Arabidopsis thaliana At3g28270, UPF0496 protein At3g28270 [Q9LHD9]

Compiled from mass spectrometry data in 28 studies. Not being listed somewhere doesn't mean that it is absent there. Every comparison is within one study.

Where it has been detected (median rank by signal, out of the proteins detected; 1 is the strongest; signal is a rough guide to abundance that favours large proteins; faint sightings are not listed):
- leaf epidermis — no. 960 of 3700 (1 study)
- leaf epidermis (Arabidopsis thaliana with Fusarium graminearum) — no. 1000 of 3600 (1 study)
- leaf — no. 1100 of 2900 (8 studies, middle half 800 to 1300)
- whole plant — no. 2000 of 7500 (2 studies, 1800 to 2200)
- seedling — no. 1700 of 5400 (9 studies, middle half 1100 to 2500)
- rosette — no. 1900 of 4600 (2 studies, 1700 to 2200)
- shoot — no. 1800 of 4100 (4 studies, 1700 to 2400)

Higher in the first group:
- gnat7 knockout vs wild type [rosette leaves of 7-week-old Arabidopsis thaliana Col-0 plants grown in short days]: 1.8× (n=4)
- 72 h white light vs 0 h (etiolated) [whole seedlings of Arabidopsis thaliana Col-0 grown 3 days in the dark]: 57× (n=3)
- 96 h white light vs 0 h (etiolated) [whole seedlings of Arabidopsis thaliana Col-0 grown 3 days in the dark]: 65× (n=3)
- 150 mM NaCl for 2 days vs untreated, in Col-0 [seedlings of Arabidopsis thaliana Col-0]: 3.2× (n=3)
- 150 mM NaCl for 2 days vs untreated, in bes1-D [seedlings of Arabidopsis thaliana bes1-D mutant]: 3× (n=3)
- snap33-1 mutant vs wild type [12-day-old Arabidopsis thaliana seedlings]: 2.7× (n=3)

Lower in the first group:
- imbibed (48 h) vs after-ripened seeds, monosomal fraction [seeds of Arabidopsis thaliana accession Col-0]: quantified only in Col AR mono (n=3)
- imbibed (48 h) vs after-ripened seeds, monosomal fraction [seeds of Arabidopsis thaliana accession Cvi-0]: 4× (n=3)
- nitrogen starvation vs control with nitrogen, in atg7 knockout [Arabidopsis thaliana plants]: 5.2× (n=4)
- nitrogen starvation vs control with nitrogen, in atg8 nine-gene mutant [Arabidopsis thaliana plants]: 7.3× (n=4)